Title: TGGT1_249270 – protein disulfide-isomerase, Toxoplasma gondii

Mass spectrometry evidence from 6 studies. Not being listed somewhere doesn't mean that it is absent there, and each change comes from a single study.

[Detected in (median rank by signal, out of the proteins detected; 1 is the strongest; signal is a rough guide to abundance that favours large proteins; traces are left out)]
* tachyzoites	no. 120 of 4400 (3 studies, 90 to 120)
* cultured cells	no. 130 of 2600 (1 study)

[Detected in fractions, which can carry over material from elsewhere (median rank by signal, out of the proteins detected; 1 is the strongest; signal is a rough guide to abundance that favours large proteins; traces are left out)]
* tachyzoites, secreted proteins	no. 160 of 610 (1 study)

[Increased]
* cultured human cells | Toxoplasma gondii infection vs uninfected | quantified only in infected (n=6)